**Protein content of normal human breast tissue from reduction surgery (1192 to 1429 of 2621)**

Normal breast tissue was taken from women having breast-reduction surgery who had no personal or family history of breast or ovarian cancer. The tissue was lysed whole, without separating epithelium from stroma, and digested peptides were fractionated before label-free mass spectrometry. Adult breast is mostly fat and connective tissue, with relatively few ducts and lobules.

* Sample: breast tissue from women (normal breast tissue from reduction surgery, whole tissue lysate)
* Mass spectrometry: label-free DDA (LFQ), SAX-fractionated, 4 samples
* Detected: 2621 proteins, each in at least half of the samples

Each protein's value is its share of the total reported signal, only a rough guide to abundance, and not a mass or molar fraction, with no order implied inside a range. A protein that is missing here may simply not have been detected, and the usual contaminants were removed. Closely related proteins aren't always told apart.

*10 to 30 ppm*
* ACAT2 Acetyl-CoA acetyltransferase, cytosolic
* ACOT13 Acyl-coenzyme A thioesterase 13
* ACOT9 Acyl-coenzyme A thioesterase 9, mitochondrial
* ACSS3 Acyl-CoA synthetase short-chain family member 3, mitochondrial
* ADAR Double-stranded RNA-specific adenosine deaminase
* ADD3 Gamma-adducin
* ADPRS ADP-ribosylhydrolase ARH3
* ALYREF THO complex subunit 4
* ANKFY1 Rabankyrin-5
* ANP32A Acidic leucine-rich nuclear phosphoprotein 32 family member A
* AP1M1 AP-1 complex subunit mu-1
* API5 Apoptosis inhibitor 5
* ARL8A ADP-ribosylation factor-like protein 8A
* ATG3 Ubiquitin-like-conjugating enzyme ATG3
* ATL2 Atlastin-2
* ATP1B3 Sodium/potassium-transporting ATPase subunit beta-3
* ATP5F1D ATP synthase F(1) complex subunit delta, mitochondrial
* ATP5MF ATP synthase F(0) complex subunit f, mitochondrial
* ATP6V1B2 V-type proton ATPase subunit B, brain isoform
* BCKDHA 2-oxoisovalerate dehydrogenase subunit alpha, mitochondrial
* BIN1 Myc box-dependent-interacting protein 1
* BROX BRO1 domain-containing protein BROX
* C1QBP Complement component 1 Q subcomponent-binding protein, mitochondrial
* C8B Complement component C8 beta chain
* CA3 Carbonic anhydrase 3
* CA4 Carbonic anhydrase 4
* CAPS Calcyphosin
* CARS2 Probable cysteine--tRNA ligase, mitochondrial
* CBX3 Chromobox protein homolog 3
* CD44 CD44 antigen
* CFD Complement factor D
* CFI Complement factor I
* CLIC2 Chloride intracellular channel protein 2
* CLIP2 CAP-Gly domain-containing linker protein 2
* CNN3 Calponin-3
* CNPY2 Protein canopy homolog 2
* COPS2 COP9 signalosome complex subunit 2
* COPS3 COP9 signalosome complex subunit 3
* CORO7 Coronin-7
* CPSF6 Cleavage and polyadenylation specificity factor subunit 6
* CRAT Carnitine O-acetyltransferase
* CRK Adapter molecule crk
* CRYL1 Lambda-crystallin homolog
* CSPG4 Chondroitin sulfate proteoglycan 4
* CTHRC1 Collagen triple helix repeat-containing protein 1
* CTSG Cathepsin G
* CYB5B Cytochrome b5 type B
* DAZAP1 DAZ-associated protein 1
* DDAH1 N(G),N(G)-dimethylarginine dimethylaminohydrolase 1
* DNAJA2 DnaJ homolog subfamily A member 2
* DNM1L Dynamin-1-like protein
* DNPH1 5-hydroxymethyl-dUMP N-hydrolase
* DPYD Dihydropyrimidine dehydrogenase [NADP(+)]
* DSP Desmoplakin
* EFTUD2 116 kDa U5 small nuclear ribonucleoprotein component
* EIF2AK2 Interferon-induced, double-stranded RNA-activated protein kinase
* EIF2B1 Translation initiation factor eIF2B subunit alpha
* EIF3B Eukaryotic translation initiation factor 3 subunit B
* EIF3F Eukaryotic translation initiation factor 3 subunit F
* EIF3I Eukaryotic translation initiation factor 3 subunit I
* EIF3J Eukaryotic translation initiation factor 3 subunit J
* EIF3K Eukaryotic translation initiation factor 3 subunit K
* EMC1 ER membrane protein complex subunit 1
* EML2 Echinoderm microtubule-associated protein-like 2
* EML4 Echinoderm microtubule-associated protein-like 4
* ERH Enhancer of rudimentary homolog
* ETF1 Eukaryotic peptide chain release factor subunit 1
* ETFDH Electron transfer flavoprotein-ubiquinone oxidoreductase, mitochondrial
* ETHE1 Persulfide dioxygenase ETHE1, mitochondrial
* EVPL Envoplakin
* F12 Coagulation factor XII
* FAM120A Constitutive coactivator of PPAR-gamma-like protein 1
* FARSA Phenylalanine--tRNA ligase alpha subunit
* FBP1 Fructose-1,6-bisphosphatase 1
* FKBP1A Peptidyl-prolyl cis-trans isomerase FKBP1A
* FKBP9 Peptidyl-prolyl cis-trans isomerase FKBP9
* FLNC Filamin-C
* FUS RNA-binding protein FUS
* GGT5 Glutathione hydrolase 5 proenzyme
* GLRX3 Glutaredoxin-3
* GNA13 Guanine nucleotide-binding protein subunit alpha-13
* GPT Alanine aminotransferase 1
* GRB2 Growth factor receptor-bound protein 2
* H1-10 Histone H1.10
* HCLS1 Hematopoietic lineage cell-specific protein
* HEBP1 Heme-binding protein 1
* HEXA Beta-hexosaminidase subunit alpha
* HLA-C HLA class I histocompatibility antigen, C alpha chain
* HMBS Porphobilinogen deaminase
* HMGB2 High mobility group protein B2
* HNRNPUL1 Heterogeneous nuclear ribonucleoprotein U-like protein 1
* HSD17B11 Estradiol 17-beta-dehydrogenase 11
* HUWE1 E3 ubiquitin-protein ligase HUWE1
* IFI16 Gamma-interferon-inducible protein 16
* IGFALS Insulin-like growth factor-binding protein complex acid labile subunit
* ILVBL 2-hydroxyacyl-CoA lyase 2
* IMPDH2 Inosine-5'-monophosphate dehydrogenase 2
* IPO7 Importin-7
* IQGAP2 Ras GTPase-activating-like protein IQGAP2
* IST1 IST1 homolog
* ITGA6 Integrin alpha-6
* JUP Junction plakoglobin
* KANK2 KN motif and ankyrin repeat domain-containing protein 2
* KHDRBS1 KH domain-containing, RNA-binding, signal transduction-associated protein 1
* KPNA4 Importin subunit alpha-3
* LACTB Serine beta-lactamase-like protein LACTB, mitochondrial
* LAMA2 Laminin subunit alpha-2
* LANCL2 LanC-like protein 2
* LEMD2 LEM domain-containing protein 2
* LNPEP Leucyl-cystinyl aminopeptidase
* LXN Latexin
* LYPLAL1 Lysophospholipase-like protein 1
* MAGOHB Protein mago nashi homolog 2
* MAP2K1 Dual specificity mitogen-activated protein kinase kinase 1
* MAPK3 Mitogen-activated protein kinase 3
* MAPRE2 Microtubule-associated protein RP/EB family member 2
* MCCC2 Methylcrotonoyl-CoA carboxylase beta chain, mitochondrial
* MESD LRP chaperone MESD
* METAP2 Methionine aminopeptidase 2
* MFAP2 Microfibrillar-associated protein 2
* MOGS Mannosyl-oligosaccharide glucosidase
* MPP1 55 kDa erythrocyte membrane protein
* MSH2 DNA mismatch repair protein Msh2
* MTARC1 Mitochondrial amidoxime-reducing component 1
* MYO1D Unconventional myosin-Id
* NAE1 NEDD8-activating enzyme E1 regulatory subunit
* NDUFA5 NADH dehydrogenase [ubiquinone] 1 alpha subcomplex subunit 5
* NDUFAB1 Acyl carrier protein, mitochondrial
* NDUFB9 NADH dehydrogenase [ubiquinone] 1 beta subcomplex subunit 9
* NEDD8 Ubiquitin-like protein NEDD8
* NES Nestin
* NNMT Nicotinamide N-methyltransferase
* NOMO3/NOMO2 BOS complex subunit NOMO3
* NPLOC4 Nuclear protein localization protein 4 homolog
* NRP1 Neuropilin-1
* NUDT21 Cleavage and polyadenylation specificity factor subunit 5
* OAT Ornithine aminotransferase, mitochondrial
* OCIAD1 OCIA domain-containing protein 1
* PACSIN2 Protein kinase C and casein kinase substrate in neurons protein 2
* PAIP1 Polyadenylate-binding protein-interacting protein 1
* PAPSS1 Bifunctional 3'-phosphoadenosine 5'-phosphosulfate synthase 1
* PCBD1 Pterin-4-alpha-carbinolamine dehydratase
* PDCD6 Programmed cell death protein 6
* PDLIM7 PDZ and LIM domain protein 7
* PGM3 Phosphoacetylglucosamine mutase
* PICALM Phosphatidylinositol-binding clathrin assembly protein
* PKP1 Plakophilin-1
* PLGRKT Plasminogen receptor (KT)
* PLXDC2 Plexin domain-containing protein 2
* PON2 Serum paraoxonase/arylesterase 2
* PPA2 Inorganic pyrophosphatase 2, mitochondrial
* PPP1CB Serine/threonine-protein phosphatase PP1-beta catalytic subunit
* PPP1R12A Protein phosphatase 1 regulatory subunit 12A
* PPP1R7 Protein phosphatase 1 regulatory subunit 7
* PPT1 Palmitoyl-protein thioesterase 1
* PREP Prolyl endopeptidase
* PRKCD Protein kinase C delta type
* PRMT5 Protein arginine N-methyltransferase 5
* PRPF19 Pre-mRNA-processing factor 19
* PRPS1 Ribose-phosphate pyrophosphokinase 1
* PSMB6 Proteasome subunit beta type-6
* PSMB8 Proteasome subunit beta type-8
* PSMD8 26S proteasome non-ATPase regulatory subunit 8
* PSME2 Proteasome activator complex subunit 2
* PTGIS Prostacyclin synthase
* PTPA Serine/threonine-protein phosphatase 2A activator
* PTRH2 Peptidyl-tRNA hydrolase 2, mitochondrial
* PUS7 Pseudouridylate synthase 7 homolog
* RAB18 Ras-related protein Rab-18
* RAD50 DNA repair protein RAD50
* RALB Ras-related protein Ral-B
* RANGAP1 Ran GTPase-activating protein 1
* RBM39 RNA-binding protein 39
* RCC1 Regulator of chromosome condensation
* REEP5 Receptor expression-enhancing protein 5
* RFTN1 Raftlin
* RPL14 Large ribosomal subunit protein eL14
* RPL18A Large ribosomal subunit protein eL20
* RPL22 Large ribosomal subunit protein eL22
* RPL24 Large ribosomal subunit protein eL24
* RPL27 Large ribosomal subunit protein eL27
* RPL27A Large ribosomal subunit protein uL15
* RPL32 Large ribosomal subunit protein eL32
* RPL34 Large ribosomal subunit protein eL34
* RPL35 Large ribosomal subunit protein uL29
* RPS17 Small ribosomal subunit protein eS17
* RTN1 Reticulon-1
* S100A16 Protein S100-A16
* SAA4 Serum amyloid A-4 protein
* SACM1L Phosphatidylinositol-3-phosphatase SAC1
* SAMM50 Sorting and assembly machinery component 50 homolog
* SCAMP2 Secretory carrier-associated membrane protein 2
* SEC11A Signal peptidase complex catalytic subunit SEC11A
* SEC61A1 Protein transport protein Sec61 subunit alpha isoform 1
* SEPTIN8 Septin-8
* SERPINB9 Serpin B9
* SFXN1 Sideroflexin-1
* SHPK Sedoheptulokinase
* SLC25A12 Electrogenic aspartate/glutamate antiporter SLC25A12, mitochondrial
* SLC25A13 Electrogenic aspartate/glutamate antiporter SLC25A13, mitochondrial
* SMC3 Structural maintenance of chromosomes protein 3
* SNRPD2 Small nuclear ribonucleoprotein Sm D2
* SNTB2 Beta-2-syntrophin
* SNU13 NHP2-like protein 1
* SNX12 Sorting nexin-12
* SPARC SPARC
* SPCS2 Signal peptidase complex subunit 2
* SRSF3 Serine/arginine-rich splicing factor 3
* STX12 Syntaxin-12
* SULT1A1 Sulfotransferase 1A1
* SUPT16H FACT complex subunit SPT16
* SUSD2 Sushi domain-containing protein 2
* TACSTD2 Tumor-associated calcium signal transducer 2
* TARDBP TAR DNA-binding protein 43
* THBS3 Thrombospondin-3
* THBS4 Thrombospondin-4
* TM9SF3 Transmembrane 9 superfamily member 3
* TMED7 Transmembrane emp24 domain-containing protein 7
* TMEM205 Transmembrane protein 205
* TMPO Lamina-associated polypeptide 2, isoform alpha
* TOLLIP Toll-interacting protein
* TOMM22 Mitochondrial import receptor subunit TOM22 homolog
* TOR1AIP1 Torsin-1A-interacting protein 1
* TPP2 Tripeptidyl-peptidase 2
* TPPP3 Tubulin polymerization-promoting protein family member 3
* TTC38 Tetratricopeptide repeat protein 38
* UBA2 SUMO-activating enzyme subunit 2
* UBA7 Ubiquitin-like modifier-activating enzyme 7
* UBE2I SUMO-conjugating enzyme UBC9
* UFL1 E3 UFM1-protein ligase 1
* UGDH UDP-glucose 6-dehydrogenase
* UQCC1 Ubiquinol-cytochrome c reductase complex assembly factor 1
* UQCRB Cytochrome b-c1 complex subunit 7
* UROD Uroporphyrinogen decarboxylase
* VPS13A Intermembrane lipid transfer protein VPS13A
* WBP2 WW domain-binding protein 2
* XPNPEP1 Xaa-Pro aminopeptidase 1
* ZNF207 BUB3-interacting and GLEBS motif-containing protein ZNF207